**Atp6v1a V-type proton ATPase catalytic subunit A in Mus musculus (entries 1 to 290 of 580)**

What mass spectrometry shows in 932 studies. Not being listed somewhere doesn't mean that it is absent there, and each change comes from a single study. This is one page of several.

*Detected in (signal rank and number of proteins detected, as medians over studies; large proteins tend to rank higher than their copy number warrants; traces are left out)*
* olfactory bulb | #24 of 3600 (3 studies)
* prefrontal cortex | #35 of 5600 (4 studies, 18 to 110)
* dentate gyrus | #31 of 3800 (2 studies, 28 to 34)
* osteoclasts | #31 of 3400 (1 study)
* hippocampal neurons | #58 of 7300 (2 studies, 55 to 61)
* kidney tubules | #54 of 6100 (2 studies, 39 to 68)
* mixed forebrain culture | #43 of 3300 (1 study)
* cultured hippocampal neurons | #50 of 4400 (1 study)
* frontal cortex | #49 of 4200 (3 studies, 27 to 69)
* thalamus | #55 of 5200 (2 studies, 53 to 57)
* alveolar macrophages | #51 of 4000 (1 study)
* medial prefrontal cortex | #41 of 2400 (1 study)
* corpus callosum | #62 of 5100 (2 studies, 43 to 81)
* hippocampus | #57 of 4100 (49 studies, middle half 44 to 75)
* cortex | #46 of 2500 (5 studies, 24 to 220)
* Purkinje cells | #50 of 2600 (1 study)
* brain | #64 of 4400 (48 studies, middle half 44 to 100)
* cerebral cortex | #66 of 4400 (16 studies, middle half 50 to 76)
* striatum | #69 of 4700 (11 studies, middle half 58 to 91)
* midbrain | #80 of 5100 (1 study)
* ventral tegmental area | #64 of 3200 (1 study)
* nucleus accumbens | #48 of 1700 (4 studies, 41 to 86)
* neural retina | #95 of 6200 (2 studies, 84 to 110)
* hippocampal CA pyramidal cell layer | #75 of 3800 (1 study)
* caudate putamen | #50 of 1500 (1 study)
* motor cortex | #60 of 2100 (1 study)
* N9 microglia | #110 of 6300 (1 study)
* cortico-hippocampal neurons | #83 of 3800 (1 study)
* retina | #76 of 3000 (16 studies, middle half 44 to 130)
* bone marrow-derived macrophages | #83 of 3600 (13 studies, middle half 64 to 150)
* primary neurons | #99 of 5000 (2 studies, 69 to 130)
* bone marrow-derived dendritic cells (Mus musculus with Murine coronavirus) | #71 of 2600 (1 study)
* spinal cord | #82 of 3300 (6 studies, 47 to 150)
* type II pneumocytes | #59 of 1600 (1 study)
* ventral mesencephalon | #57 of 1500 (1 study)
* cortical cultures | #98 of 4200 (1 study)
* B16 cells | #110 of 5600 (1 study)
* pulmonary artery smooth muscle cells | #72 of 2200 (1 study)
* forebrain | #110 of 4700 (2 studies, 44 to 170)
* kidney | #110 of 4800 (28 studies, middle half 74 to 160)
* medial forebrain bundle | #60 of 1500 (1 study)
* bone marrow inflammatory monocytes | #130 of 6700 (1 study)
* cortical neurons (Mus musculus with West Nile virus) | #110 of 4800 (1 study)
* hippocampal slice culture | #68 of 1800 (1 study)
* brainstem | #120 of 5000 (2 studies, 97 to 140)
* dentate gyrus granule cell layer | #100 of 3700 (1 study)
* hypothalamus | #110 of 3900 (9 studies, middle half 86 to 120)
* preosteoclasts | #130 of 5600 (1 study)
* immortalized macrophages | #100 of 3400 (2 studies, 92 to 120)
* Hoxb8-derived macrophages | #130 of 5100 (2 studies, 110 to 150)
* cerebellum | #110 of 3500 (12 studies, middle half 84 to 160)
* macrophages | #140 of 5500 (2 studies, 74 to 210)
* kidney (Mus musculus with Mouse kidney parvovirus) | #91 of 2100 (1 study)
* IMG microglial cells | #190 of 7700 (2 studies, 160 to 210)
* MIN6 cells | #170 of 5600 (2 studies, 56 to 280)
* cortical cultures (Mus musculus with Human alphaherpesvirus 1) | #150 of 4100 (1 study)
* BV-2 cells | #180 of 6000 (5 studies, 86 to 350)
* cultured microglia | #200 of 7000 (1 study)
* suprachiasmatic nucleus | #95 of 1500 (1 study)
* cortical neurons | #170 of 4900 (9 studies, middle half 120 to 260)
* cancer-associated fibroblasts | #200 of 5500 (1 study)
* alveolar type 2 cells | #160 of 3700 (1 study)
* bone marrow-derived dendritic cells | #150 of 2900 (2 studies, 61 to 230)
* pancreatic islets | #210 of 5500 (7 studies, 100 to 330)
* liver endothelial cells | #180 of 4100 (1 study)
* spinal cord macrophages | #260 of 8400 (1 study)
* bone marrow-derived macrophages (Mus musculus with Mycobacterium avium) | #130 of 2100 (1 study)
* immortalized bone marrow-derived macrophages | #190 of 4400 (5 studies, 170 to 390)
* lung tumor | #210 of 5000 (2 studies, 190 to 220)
* peripheral nerve | #160 of 2900 (1 study)
* cone photoreceptors | #100 of 1100 (1 study)
* bone marrow monocytes | #200 of 4100 (1 study)
* monocytic MDSCs | #140 of 1900 (1 study)
* gonadal white adipocytes | #280 of 7600 (1 study)
* nucleus pulposus | #220 of 4300 (1 study)
* forebrain excitatory neurons | #230 of 4700 (1 study)
* RAW264.7 cells (Mus musculus with Streptococcus suis) | #180 of 2800 (1 study)
* lung neutrophils | #220 of 4000 (2 studies, 200 to 240)
* kidney cortex | #140 of 1700 (2 studies, 85 to 200)
* AML cells | #260 of 5600 (1 study)
* lung fibroblasts | #310 of 7100 (1 study)
* rod photoreceptors | #120 of 1100 (1 study)
* bone marrow neutrophils | #230 of 3700 (4 studies, 170 to 460)
* dorsal root ganglion macrophages | #160 of 1900 (1 study)
* Hoxb8-derived neutrophils | #240 of 3900 (1 study)
* NSC-34 cells | #300 of 6300 (1 study)
* glomeruli | #380 of 9700 (1 study)
* lymph node fibroblastic reticular cells | #200 of 2800 (1 study)
* liver sinusoidal endothelial cells | #330 of 6500 (1 study)
* lens fiber cells | #200 of 2300 (1 study)
* circle of Willis | #270 of 4000 (1 study)
* pericytes | #300 of 5000 (1 study)
* dorsal root ganglion | #380 of 7900 (3 studies, 210 to 490)
* sciatic nerve | #320 of 5500 (6 studies, 140 to 520)
* 3T3-L1 adipocytes | #240 of 3000 (1 study)
* lineage-negative bone marrow cells | #280 of 4000 (1 study)
* glomerulus | #290 of 4200 (5 studies, 180 to 1500)
* paw skin | #380 of 6900 (2 studies, 330 to 430)
* pancreatic beta cells | #240 of 2700 (2 studies, 54 to 420)
* hepatocellular carcinoma tumor | #150 of 1100 (1 study)
* splenic red pulp macrophages | #370 of 6400 (1 study)
* late 2-cell embryo | #340 of 5200 (2 studies, 290 to 390)
* RAW264.7 cells | #300 of 3800 (6 studies, 99 to 460)
* cortical thymic epithelial cells | #260 of 2900 (1 study)
* reprogrammed hepatocytes | #300 of 3800 (1 study)
* cardiac endothelial cells | #230 of 2100 (1 study)
* mini-oocytes | #390 of 6000 (1 study)
* embryo head | #430 of 7400 (1 study)
* spermatocytes | #420 of 7000 (1 study)
* peritoneal macrophages | #420 of 6800 (1 study)
* late 1-cell embryo | #370 of 5200 (2 studies, 320 to 420)
* J774A.1 cells | #400 of 5900 (1 study)
* NCU10K cells | #310 of 3600 (1 study)
* LM3 cells | #400 of 5800 (1 study)
* 8-cell embryo | #230 of 1900 (4 studies, 190 to 400)
* iKras PDAC cells | #380 of 5100 (1 study)
* 1-cell embryo | #240 of 2000 (2 studies)
* 2-cell embryo | #230 of 1800 (2 studies, 230 to 240)
* podocytes | #400 of 5500 (2 studies, 200 to 610)
* cortical astrocytes | #350 of 3900 (2 studies, 250 to 450)
* visceral adipose tissue | #440 of 6300 (2 studies, 350 to 540)
* Y1 cells | #330 of 3400 (1 study)
* spinal cord neural stem cells | #410 of 5400 (1 study)
* metaphase II oocytes | #230 of 1600 (1 study)
* 4-cell embryo | #230 of 1700 (4 studies, 200 to 350)
* hippocampal graft (Homo sapiens with Mus musculus) | #510 of 7600 (1 study)
* reticulocytes | #260 of 2000 (1 study)
* BMA3.1A7 cells | #430 of 5500 (1 study)
* liver-recruited macrophages | #400 of 4600 (1 study)
* forearm bone | #470 of 6400 (1 study)
* E0771 cells | #460 of 6000 (1 study)
* microglia | #430 of 5200 (9 studies, middle half 220 to 620)
* blood myeloid cells | #470 of 6000 (1 study)
* MII oocytes | #370 of 3800 (4 studies, 220 to 440)
* AML12 cells | #390 of 4100 (3 studies, 360 to 700)
* spermatogonia | #480 of 5900 (2 studies, 450 to 500)
* blastocyst | #410 of 4200 (5 studies, 320 to 560)
* epididymal white adipose tissue | #440 of 4800 (5 studies, 210 to 1000)
* subcutaneous adipose tissue | #500 of 6200 (2 studies, 440 to 550)
* sperm | #410 of 4200 (3 studies, 310 to 740)
* gastruloids | #470 of 5000 (1 study)
* C2C12 cells | #530 of 6100 (2 studies, 450 to 610)
* round spermatids | #530 of 6100 (2 studies, 330 to 730)
* calvaria | #460 of 4600 (1 study)
* pelvis | #530 of 6100 (1 study)
* EpH4 cells | #290 of 1800 (1 study)
* embryonic cerebral cortex | #550 of 6200 (2 studies, 460 to 630)
* lung | #500 of 5000 (21 studies, middle half 410 to 610)
* TtT/GF cells | #320 of 2000 (1 study)
* blood progenitor cells | #650 of 8300 (1 study)
* spinal cord stem cell cultures | #500 of 4900 (1 study)
* kidney medullary cells | #460 of 4200 (1 study)
* morula | #360 of 2400 (4 studies, 240 to 520)
* embryo | #530 of 5400 (2 studies, 520 to 540)
* kidney abscess (Mus musculus with Staphylococcus aureus) | #330 of 2100 (1 study)
* sublingual gland | #450 of 3900 (1 study)
* GT1-7 cells | #450 of 3700 (1 study)
* Neuro-2a cells | #530 of 5200 (4 studies, 480 to 560)
* skin | #380 of 2600 (4 studies, 290 to 650)
* colon (Mus musculus with Citrobacter rodentium) | #510 of 4700 (1 study)
* neural progenitor cells | #510 of 4600 (2 studies, 390 to 630)
* proximal colon | #580 of 5900 (1 study)
* thymus | #660 of 7800 (3 studies, 550 to 770)
* retinal progenitor cells | #520 of 4700 (1 study)
* forepaw | #450 of 3500 (1 study)
* distal colon | #590 of 6000 (1 study)
* peritoneal mast cells | #530 of 4700 (1 study)
* NIH-3T3 cells | #500 of 4300 (9 studies, middle half 410 to 930)
* neuroblastoma tumor | #700 of 8200 (2 studies, 570 to 830)
* back skin dermis | #340 of 1900 (1 study)
* blood basophils | #470 of 3700 (1 study)
* testis | #540 of 4800 (10 studies, middle half 360 to 710)
* synovial fluid | #340 of 2000 (1 study)
* kidney glomerulus | #730 of 8800 (1 study)
* astrocytes | #650 of 6800 (2 studies)
* inhibitory forebrain neurons | #480 of 3800 (1 study)
* gonadal white adipose tissue | #260 of 1000 (1 study)
* somites | #690 of 7500 (1 study)
* anterior presomitic mesoderm | #700 of 7500 (1 study)
* pancreatic cancer cells | #680 of 7100 (1 study)
* abscess interface (Mus musculus with Staphylococcus aureus) | #380 of 2200 (1 study)
* skin fibroblasts | #600 of 5400 (1 study)
* Th2 cells | #700 of 7200 (2 studies, 410 to 980)
* tenocytes | #650 of 6200 (1 study)
* posterior presomitic mesoderm | #710 of 7400 (1 study)
* ML-1 cells | #690 of 7000 (1 study)
* B cells | #660 of 6000 (3 studies, 600 to 740)
* activated B cells | #750 of 7800 (2 studies, 640 to 860)
* hematopoietic progenitor cells | #690 of 6600 (1 study)
* fetal liver HSPCs | #520 of 3800 (1 study)
* leukemia stem cells | #670 of 6100 (2 studies, 340 to 1000)
* pancreatic cancer organoids | #620 of 5100 (1 study)
* adipose tissue | #700 of 6500 (1 study)
* gonadal adipose tissue | #690 of 6400 (1 study)
* T-cell blasts | #560 of 4100 (1 study)
* cochlea | #310 of 1300 (1 study)
* bone marrow | #590 of 4400 (4 studies, 350 to 690)
* LLC cells | #650 of 5500 (1 study)
* neocortex | #630 of 5100 (1 study)
* saliva | #460 of 2700 (1 study)
* submandibular gland | #550 of 3900 (1 study)
* stomach | #790 of 7700 (3 studies, 780 to 850)
* skeletal muscle endothelial cells | #260 of 810 (1 study)
* bEnd.3 cells | #660 of 5300 (2 studies, 290 to 1000)
* trachea | #320 of 1300 (1 study)
* B16-F10 cells | #780 of 7400 (1 study)
* femur | #560 of 3700 (2 studies, 500 to 610)
* spleen | #740 of 6600 (11 studies, middle half 510 to 810)
* subcutaneous white adipose tissue | #720 of 6100 (3 studies, 710 to 1100)
* spleen B cells | #710 of 5900 (2 studies, 650 to 760)
* peritoneal exudate cells | #640 of 4700 (1 study)
* intestinal epithelial cells | #800 of 7300 (1 study)
* mIMCD-3 cells | #660 of 5100 (2 studies, 640 to 690)
* pancreatic ductal adenocarcinoma xenograft (Homo sapiens with Mus musculus) | #490 of 2800 (1 study)
* pancreas | #650 of 4800 (4 studies, 350 to 1000)
* neural stem cells | #560 of 3600 (4 studies, 130 to 1100)
* intestinal crypts | #600 of 4100 (1 study)
* germinal vesicle oocytes | #580 of 3800 (2 studies, 260 to 900)
* CLU177 cells | #610 of 4100 (1 study)
* back skin | #570 of 3600 (1 study)
* Ba/F3 cells | #670 of 4900 (3 studies, 590 to 700)
* primary myoblasts | #680 of 5000 (2 studies)
* lens | #540 of 3100 (2 studies, 470 to 610)
* cytotoxic T cells | #790 of 6600 (5 studies, 660 to 880)
* ear dermis | #430 of 2000 (1 study)
* activated CD4+ T cells | #670 of 4600 (2 studies, 540 to 810)
* full-grown oocytes | #560 of 3200 (2 studies, 310 to 810)
* CGR8 cells | #770 of 6000 (1 study)
* KP-1 cells | #600 of 3600 (1 study)
* large intestine | #850 of 7300 (1 study)
* embryonic stem cells | #700 of 4900 (26 studies, middle half 590 to 980)
* brain endothelial cells | #610 of 3700 (6 studies, 240 to 960)
* C2C12 myotubes | #610 of 3700 (4 studies, 500 to 1200)
* ovary | #830 of 6900 (2 studies, 550 to 1100)
* fibroblasts | #820 of 6400 (2 studies, 720 to 920)
* oocytes and preimplantation embryos | #520 of 2600 (1 study)
* MutuDC cells | #830 of 6400 (1 study)
* Hoxb8 progenitor cells | #720 of 4800 (1 study)
* brown adipose tissue | #650 of 3800 (12 studies, middle half 500 to 790)
* head | #800 of 5800 (1 study)
* cerebral microvessels | #510 of 2300 (1 study)
* embryonic fibroblasts | #740 of 4800 (26 studies, middle half 560 to 960)
* urine | #260 of 610 (4 studies, 160 to 500)
* Paneth cells | #730 of 4600 (1 study)
* KPK cells | #660 of 3700 (1 study)
* Th17 cells | #740 of 4600 (2 studies, 690 to 790)
* small cell lung cancer cells | #840 of 5700 (1 study)
* MEF cells | #790 of 5100 (1 study)
* oocytes | #490 of 2000 (9 studies, middle half 440 to 540)
* Paneth cells (Mus musculus with Salmonella enterica) | #770 of 4600 (1 study)
* colon | #660 of 3400 (11 studies, middle half 600 to 780)
* cecum | #740 of 4200 (1 study)
* hematopoietic stem cells | #820 of 5100 (2 studies, 370 to 1300)
* thoracic aorta | #1000 of 7900 (1 study)
* small intestine epithelium | #760 of 4200 (2 studies, 740 to 770)
* mast cells | #950 of 6600 (1 study)
* pancreatic epithelial cells | #860 of 5400 (1 study)
* aorta | #700 of 3600 (5 studies, 680 to 1300)
* intestine | #1000 of 7600 (3 studies, 960 to 1000)
* rectus femoris muscle | #610 of 2700 (1 study)
* lymph node T cells | #990 of 7000 (1 study)
* bone marrow pro/pre-B cells | #770 of 4200 (1 study)
* pluripotent stem cells | #1000 of 7000 (1 study)
* colon epithelium (Mus musculus with Citrobacter rodentium) | #950 of 6300 (1 study)
* γδT17 cells | #940 of 6100 (1 study)
* calvarial osteoblasts | #840 of 4800 (1 study)
* MPC3 cells | #610 of 2500 (1 study)
* colon epithelial cells | #840 of 4700 (5 studies, 540 to 1100)
* bronchoalveolar lavage fluid | #540 of 1900 (2 studies, 340 to 730)
* T cells | #970 of 6100 (3 studies, 850 to 1500)
* hepatoma cells | #1200 of 8600 (1 study)
* dendritic cells | #300 of 560 (1 study)
* activated splenocytes | #900 of 5000 (1 study)
* cecal contents (microbial community with Mus musculus) | #540 of 1800 (1 study)
* intestinal organoids | #860 of 4600 (3 studies, 680 to 1200)
* ileum | #780 of 3800 (2 studies, 590 to 980)
* cortical GFP-negative cells | #800 of 3900 (2 studies, 760 to 830)
* Hoxb8-FL cells | #650 of 2600 (1 study)
* small intestine | #1000 of 6000 (2 studies, 790 to 1200)
* gastric epithelial cells | #870 of 4400 (1 study)
* CD8+ T cells | #1100 of 6500 (15 studies, middle half 950 to 1200)
* muscle satellite cells | #690 of 2700 (1 study)
* renal proximal tubule cells | #620 of 2000 (1 study)
* tendon | #750 of 3000 (2 studies, 580 to 920)
* natural killer cells | #930 of 4600 (2 studies, 640 to 1200)
* CD4+ T cells | #1100 of 6600 (8 studies, middle half 960 to 1300)
* lung adenocarcinoma cells | #1000 of 5500 (1 study)
* mesangial cells | #830 of 3500 (1 study)
* marginal zone B cells | #1000 of 4900 (1 study)
* splenic marginal zone B cells | #1000 of 4900 (1 study)